Title: PRDX5, Peroxiredoxin-5 in Ovis aries

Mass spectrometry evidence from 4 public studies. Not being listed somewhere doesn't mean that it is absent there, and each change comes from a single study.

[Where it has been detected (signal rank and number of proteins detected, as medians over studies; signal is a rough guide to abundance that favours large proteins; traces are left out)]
sperm	#31 of 580 (1 study)
liver	#140 of 4100 (2 studies, 110 to 160)
lymphatic muscle cells	#340 of 770 (1 study)